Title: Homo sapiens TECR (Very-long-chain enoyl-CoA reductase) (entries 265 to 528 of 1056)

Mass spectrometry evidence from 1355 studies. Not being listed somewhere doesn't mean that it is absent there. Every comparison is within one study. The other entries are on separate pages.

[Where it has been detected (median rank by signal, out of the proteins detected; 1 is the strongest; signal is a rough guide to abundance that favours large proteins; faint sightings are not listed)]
  prostate cancer cells	#920 of 4500 (4 studies, 570 to 1200)
  LP-1 cells	#1200 of 8100 (1 study)
  CA1 region of hippocampus	#1000 of 5300 (1 study)
  HSC-6 cells	#790 of 3200 (1 study)
  Ewing sarcoma cells	#1200 of 7300 (1 study)
  RCC4 cells	#1100 of 6300 (1 study)
  SNU-C5 cells	#1200 of 8000 (1 study)
  brain	#970 of 4900 (4 studies, 750 to 1400)
  PL-21 cells	#1100 of 5700 (1 study)
  HaCaT cells	#700 of 2500 (9 studies, middle half 620 to 870)
  pericytes (Homo sapiens with Severe acute respiratory syndrome coronavirus 2)	#1100 of 6500 (1 study)
  1321N1 cells	#1500 of 11000 (1 study)
  THP-1 macrophages	#980 of 4800 (8 studies, middle half 770 to 1100)
  liver	#970 of 4700 (21 studies, middle half 630 to 1100)
  EBC-1 cells	#1200 of 7100 (1 study)
  HT-1080 cells	#1000 of 5000 (5 studies, 790 to 1900)
  QBI-293 cells	#1200 of 7000 (1 study)
  H4 neuroglioma cells	#840 of 3500 (1 study)
  SET-2 cells	#1100 of 5900 (1 study)
  saliva (microbial community with Homo sapiens)	#480 of 1100 (1 study)
  osteosarcoma cells	#1200 of 7100 (1 study)
  A549 cells	#1100 of 6200 (29 studies, middle half 760 to 1600)
  BE(2)-C cells	#1100 of 5400 (2 studies, 730 to 1400)
  DAOY cells	#1100 of 5900 (2 studies, 1100 to 1200)
  LM3 cells	#1000 of 5300 (1 study)
  entorhinal cortex	#1000 of 4800 (1 study)
  DKFZ-BT66 cells	#1100 of 5700 (1 study)
  786-O cells	#500 of 1200 (2 studies, 31 to 970)
  NB1 cells	#1300 of 8300 (2 studies, 1100 to 1500)
  adrenal gland	#1200 of 6300 (3 studies, 470 to 1700)
  HepAD38 cells	#970 of 4400 (1 study)
  ERα-CALUX cells	#1000 of 4700 (1 study)
  H460 cells	#1000 of 4800 (2 studies, 860 to 1200)
  CD4+ T cells	#1100 of 5200 (4 studies, 820 to 2000)
  mobilized peripheral blood CD34+ cells	#1300 of 8300 (1 study)
  SNU-423 cells	#1200 of 6600 (1 study)
  MCF10A cells	#1100 of 5600 (9 studies, middle half 800 to 1300)
  bone marrow-derived mesenchymal stromal cells	#380 of 650 (1 study)
  MCF7 cells	#1000 of 4600 (31 studies, middle half 560 to 1500)
  KG-1 cells	#1100 of 6000 (1 study)
  A549 cells (Homo sapiens with Human adenovirus C serotype 5)	#1100 of 5600 (1 study)
  peripheral blood AML blasts	#1100 of 5500 (1 study)
  SKOV3-IP1 cells	#1200 of 6300 (1 study)
  KG-1a cells	#1100 of 6000 (1 study)
  bone marrow mesenchymal stem cells	#1100 of 5500 (2 studies, 870 to 1300)
  type 2 skeletal muscle fibers	#650 of 1900 (1 study)
  peripheral blood leukemia cells	#1100 of 5600 (3 studies, 1000 to 1400)
  K562 cells	#1200 of 6200 (20 studies, middle half 940 to 1700)
  DLD-1 cells	#920 of 3800 (9 studies, middle half 850 to 980)
  esophageal epithelium	#750 of 2500 (1 study)
  colon	#990 of 4400 (6 studies, 460 to 2300)
  duodenum	#550 of 1300 (2 studies, 500 to 590)
  HPNE cells	#1100 of 4900 (1 study)
  low-grade serous ovarian carcinoma cell lines	#1100 of 5500 (1 study)
  intracellular in epithelial cells (Pseudomonas aeruginosa with Homo sapiens)	#980 of 4200 (1 study)
  BEAS-2B cells	#1100 of 5100 (2 studies, 800 to 1400)
  SD-1 cells	#1100 of 5700 (1 study)
  U937 cells	#1100 of 5400 (6 studies, 890 to 1700)
  Ramos cells	#1100 of 5500 (4 studies, 600 to 2200)
  SU-DIPGXIII cells	#780 of 2600 (1 study)
  T47D cells	#1000 of 4700 (6 studies, 910 to 2800)
  leukemic stem/progenitor cells	#1400 of 7800 (1 study)
  OCI-AML5 cells	#1200 of 5900 (1 study)
  osteoblasts	#1300 of 7100 (1 study)
  PEER cells	#890 of 3400 (1 study)
  OCI-AML2 cells	#1100 of 5200 (2 studies)
  OPM-2 cells	#1400 of 8100 (1 study)
  SH-SY5Y cells	#1300 of 7300 (14 studies, middle half 900 to 1900)
  SK-OV-3 cells	#1100 of 4800 (3 studies, 980 to 2000)
  iPSC-derived retinal pigment epithelium	#1300 of 7600 (1 study)
  saliva	#540 of 1200 (1 study)
  HL-60 cells	#1100 of 5400 (5 studies, 450 to 2900)
  SK-HEP-1 cells	#940 of 3600 (1 study)
  SCC-25 cells	#890 of 3300 (1 study)
  iPSC-derived skeletal muscle cells	#540 of 1200 (1 study)
  dermal fibroblasts	#1100 of 5300 (10 studies, middle half 860 to 1600)
  low-density neutrophils	#900 of 3200 (1 study)
  HCT116 cells	#1200 of 5400 (32 studies, middle half 950 to 1500)
  meningioma	#730 of 2100 (1 study)
  SIG-M5 cells	#1200 of 5800 (1 study)
  ovarian tumor	#1400 of 7300 (3 studies, 960 to 1700)
  Panc-1 cells	#1200 of 5900 (7 studies, 480 to 2400)
  SK-MEL-239 cells	#1100 of 4700 (1 study)
  transplanted colon organoids	#1100 of 4700 (1 study)
  SW1990 cells	#1300 of 7000 (1 study)
  MNT-1 cells	#1200 of 5800 (2 studies, 1100 to 1400)
  fibroblasts	#1200 of 5700 (6 studies, 470 to 3800)
  MM.1S cells	#1200 of 5600 (8 studies, middle half 790 to 1800)
  kidney organoids	#1000 of 3800 (2 studies, 510 to 1500)
  NBL-S cells	#1000 of 3900 (1 study)
  brainstem	#1000 of 4000 (1 study)
  double-positive cells	#1200 of 5800 (1 study)
  lentoid bodies	#1500 of 8700 (1 study)
  perirhinal cortex	#1100 of 4900 (1 study)
  HEK293T cells	#1200 of 5500 (41 studies, middle half 810 to 1500)
  AML cells	#1200 of 5800 (4 studies, 540 to 1500)
  A673 cells	#1300 of 5900 (2 studies, 710 to 1800)
  colon goblet cells	#1300 of 6800 (1 study)
  U1 cells (Homo sapiens with Human immunodeficiency virus 1)	#1300 of 6400 (1 study)
  liver microtissues	#600 of 1300 (1 study)
  activated CD4+ T cells	#960 of 3400 (1 study)
  chorionic villi	#640 of 1500 (1 study)
  HMEC-1 cells	#950 of 3300 (1 study)
  iPSC-derived cardioids	#1100 of 4600 (1 study)
  cerebellum	#1000 of 3700 (5 studies, 640 to 1500)
  SiHa cells (Homo sapiens with Human papillomavirus type 16)	#1000 of 3900 (1 study)
  A-498 cells	#1200 of 5300 (2 studies, 1000 to 1400)
  UMRC-2 cells	#810 of 2400 (1 study)
  olfactory bulb	#960 of 3300 (1 study)
  iPSC-derived neurons	#1400 of 6800 (6 studies, 770 to 2200)
  P12-ICHIKAWA cells	#960 of 3300 (1 study)
  rectal cancer	#1000 of 4000 (1 study)
  pancreatic islets	#1100 of 4700 (3 studies, 1000 to 1500)
  induced neurons	#1300 of 5900 (5 studies, 100 to 1500)
  AMO-1 cells	#1000 of 3900 (2 studies, 900 to 1200)
  HUVEC	#1300 of 6300 (6 studies, 560 to 2100)
  alveolar type 2 epithelial cells	#850 of 2600 (1 study)
  CCRF-CEM cells	#1000 of 3600 (1 study)
  iPSC-derived microglia	#1200 of 4800 (4 studies, 980 to 1600)
  telencephalic organoids	#1300 of 5900 (1 study)
  substantia nigra	#990 of 3400 (2 studies, 960 to 1000)
  SW480 and SW620 cells	#1000 of 3700 (1 study)
  AML blasts	#1300 of 5800 (2 studies, 1100 to 1400)
  embryonic stem cells	#1400 of 7100 (6 studies, 690 to 2500)
  T-ALL cells	#1200 of 4800 (2 studies, 1100 to 1300)
  embryo	#580 of 1200 (1 study)
  VCaP cells	#1300 of 6300 (2 studies, 840 to 1800)
  cerebral organoids	#1300 of 6100 (6 studies, 970 to 2200)
  breast	#1100 of 4200 (4 studies, 780 to 2000)
  regulatory T cells	#950 of 3100 (1 study)
  GSC456 glioblastoma stem cells	#1400 of 7000 (1 study)
  RT-112 cells	#870 of 2600 (1 study)
  HFF-1 cells	#1200 of 4700 (4 studies, 720 to 1700)
  ARPE-19 cells	#1400 of 6600 (2 studies)
  GP2d cells	#1400 of 6200 (1 study)
  neurons	#1300 of 5800 (1 study)
  gastric tumor tissue immune cells	#700 of 1600 (1 study)
  LN-229 cells	#770 of 2000 (2 studies, 460 to 1100)
  pluripotent stem cell-derived neurons	#1100 of 4100 (1 study)
  N/TERT keratinocytes	#1200 of 4700 (1 study)
  colon mucosa	#1100 of 3700 (4 studies, 670 to 2000)
  ChiPS4 cells	#1100 of 3900 (1 study)
  placenta barrier model	#1500 of 7000 (1 study)
  ReN-derived astrocytes	#840 of 2300 (1 study)
  pelvis	#1300 of 5400 (1 study)
  giant cell tumor of bone cells	#1500 of 7000 (1 study)
  blood neutrophils	#1100 of 3800 (9 studies, middle half 940 to 1500)
  myotubes	#890 of 2500 (3 studies, 870 to 1300)
  midbrain organoids	#1400 of 6300 (1 study)
  SCaBER cells	#1300 of 5400 (1 study)
  IGROV1 cells	#1300 of 5200 (1 study)
  JHOC-5 cells	#1500 of 6900 (2 studies, 1200 to 1800)
  HCCLM3 cells	#1400 of 5800 (1 study)
  Huh7 cells (Homo sapiens with Dengue virus)	#760 of 1800 (1 study)
  synovial fibroblasts	#1400 of 6000 (1 study)
  B-ALL cells	#760 of 1800 (1 study)
  triple-negative breast cancer cells	#860 of 2300 (1 study)
  KMS-34 cells	#1200 of 4700 (1 study)
  D283 Med cells	#1800 of 9600 (1 study)
  NT2-D1 cells	#1300 of 4800 (1 study)
  JSQ-3 cells	#1000 of 3300 (1 study)
  meibomian gland carcinoma cells	#1100 of 3800 (1 study)
  A549 cells (Homo sapiens with Severe acute respiratory syndrome coronavirus 2)	#1200 of 4100 (4 studies, 780 to 1900)
  adipose tissue mast cells	#990 of 3000 (1 study)
  tumor pericytes	#1400 of 5600 (1 study)
  lung	#1200 of 4700 (7 studies, 970 to 1800)
  cervical squamous cell carcinoma cells	#1500 of 6300 (1 study)
  Huh7 cells (Homo sapiens with Severe acute respiratory syndrome coronavirus 2)	#1400 of 5900 (2 studies, 380 to 2400)
  bone marrow	#1100 of 3800 (2 studies, 1100 to 1200)
  cardiac microtissue	#1100 of 3300 (1 study)
  LS174T cells	#1300 of 4700 (2 studies, 630 to 1900)
  bone marrow mesenchymal stromal cells	#1300 of 4800 (2 studies, 1200 to 1300)
  right atrial appendage	#1200 of 3900 (1 study)
  kidney cortex	#1300 of 4600 (2 studies, 990 to 1500)
  endometrial organoids	#600 of 1100 (1 study)
  podocytes	#960 of 2700 (2 studies, 900 to 1000)
  naive T cells	#1400 of 5400 (1 study)
  monocyte-derived dendritic cells	#860 of 2100 (1 study)
  VM-Cub-1 cells	#910 of 2400 (1 study)
  hippocampus	#1200 of 4100 (4 studies, 830 to 2400)
  BT-549 cells	#1600 of 7000 (3 studies, 510 to 2600)
  Huh-7 Lunet cells	#970 of 2700 (1 study)
  cardiac fibroblasts	#1100 of 3200 (2 studies, 570 to 1500)
  skin mast cells	#1000 of 2900 (1 study)
  stem cell-derived islets	#1300 of 4700 (1 study)
  Panc 10.05 cells	#1400 of 5500 (1 study)
  breast tumor	#1200 of 4400 (4 studies, 790 to 2100)
  skeletal muscle	#920 of 2400 (13 studies, middle half 710 to 970)
  colorectal tumor	#1200 of 4000 (5 studies, 990 to 3200)
  brain organoids (Homo sapiens with Oropouche virus)	#1400 of 5200 (1 study)
  glioblastoma tumor	#1100 of 3100 (1 study)
  exocrine pancreas parenchyma	#940 of 2500 (1 study)
  A549-ACE2 cells	#1400 of 5700 (3 studies, 980 to 2400)
  iPSC-derived macrophages	#1300 of 4500 (4 studies, 710 to 1700)
  OCI cells	#1000 of 2900 (1 study)
  ascending colon	#910 of 2300 (1 study)
  lung microvascular endothelial cells	#1300 of 4600 (1 study)
  pancreatic ductal adenocarcinoma xenograft (Homo sapiens with Mus musculus)	#1000 of 2800 (1 study)
  iPSC-derived podocytes	#1100 of 3400 (1 study)
  macrophages	#1200 of 3600 (2 studies, 1100 to 1200)
  Caki-2 cells	#1100 of 3300 (1 study)
  PL45 cells	#960 of 2500 (1 study)
  gastric tumor tissue	#740 of 1500 (1 study)
  skeletal muscle fibers	#860 of 2000 (7 studies, 590 to 1200)
  KARPAS-45 cells	#1100 of 3400 (1 study)
  prostate tumor orthograft (Homo sapiens with Mus musculus)	#1000 of 3000 (1 study)
  WI-38 cells	#970 of 2500 (1 study)
  pancreatic stellate cells	#1300 of 4200 (1 study)
  iPS cells	#1100 of 3400 (5 studies, 780 to 1400)
  CD4+CCR6+ T cells	#1400 of 5000 (1 study)
  gastric tumor stroma	#760 of 1500 (1 study)
  skin fibroblasts	#1200 of 4100 (9 studies, middle half 940 to 2000)
  MCF7-TR cells	#690 of 1300 (1 study)
  iPSC-derived cortical neurons	#1400 of 5500 (2 studies, 1300 to 1600)
  iPSC-derived midbrain dopaminergic neurons	#1600 of 6800 (2 studies, 1300 to 1900)
  3D bone model	#1100 of 3300 (1 study)
  melanoma	#1700 of 7300 (3 studies, 1200 to 1900)
  THP-1 cells (Homo sapiens with Semliki Forest virus)	#1400 of 4900 (1 study)
  interventricular septum	#1400 of 5400 (1 study)
  glioblastoma cells	#1200 of 3600 (7 studies, 850 to 2000)
  blood outgrowth endothelial cells	#1800 of 8300 (1 study)
  esophagus	#1000 of 2800 (6 studies, 160 to 1900)
  MOLT-16 cells	#1100 of 3400 (1 study)
  RPE1 cells	#1200 of 3800 (4 studies, 930 to 2700)
  2102Ep cells	#1100 of 3200 (1 study)
  cortical organoids	#1400 of 4900 (4 studies, 880 to 1800)
  1BR3-hTERT cells	#1700 of 7400 (1 study)
  92-1 cells	#1100 of 2900 (1 study)
  meninges	#980 of 2400 (1 study)
  air-liquid interface bronchial epithelial cultures (Homo sapiens with Rhinovirus C)	#870 of 1900 (1 study)
  NCI-H838 cells	#1100 of 3100 (1 study)
  ovarian clear cell carcinoma cells	#1600 of 6100 (1 study)
  brown adipocytes	#1100 of 3100 (1 study)
  memory T cells	#1500 of 5500 (1 study)
  brain endothelial cells	#1900 of 8500 (1 study)
  kidney endothelial cells	#1900 of 8500 (1 study)
  pancreatic duct-like organoids	#1500 of 5200 (2 studies, 860 to 2000)
  endometrium	#1300 of 4000 (1 study)
  pluripotent stem cells	#1500 of 5600 (1 study)
  A2780 cells	#1700 of 7300 (3 studies, 1200 to 3300)
  MRC-5 cells	#1400 of 4700 (2 studies, 1100 to 1600)
  NIH:OVCAR-3 cells	#1400 of 4900 (1 study)
  peripheral blood leukocytes	#1300 of 4100 (1 study)
  aortic endothelial cells	#1600 of 6100 (2 studies, 1100 to 2100)
  induced regulatory T cells	#1200 of 3500 (1 study)
  NLF cells	#1200 of 3600 (1 study)
  thyroid	#930 of 2100 (2 studies, 790 to 1100)
  HT-29 cells	#1700 of 7100 (6 studies, 410 to 2400)
  mesenchymal stem cells	#1400 of 4800 (4 studies, 650 to 4000)
  KURAMOCHI cells	#1500 of 5100 (1 study)
  liver endothelial cells	#1900 of 8400 (1 study)
  iPSC-derived neural cells	#1900 of 8300 (1 study)
  conventional CD4+ T cells	#1100 of 3000 (1 study)
  HSB-2 cells	#1200 of 3300 (1 study)
  OECM-1 cells	#1700 of 6700 (1 study)
  myospheres	#1000 of 2500 (1 study)
  acute myeloid leukemia cells	#1400 of 4300 (1 study)
  retinal pigment epithelium	#1800 of 7100 (1 study)
  THP-1 macrophages (Homo sapiens with Vaccinia virus)	#1800 of 7200 (1 study)
  lens	#660 of 980 (1 study)
  tonsil	#1500 of 5000 (1 study)
  oral squamous cell carcinoma	#1400 of 4600 (1 study)
  pancreatic tumor epithelium	#1200 of 3200 (1 study)
  ventricular zone	#1100 of 2600 (1 study)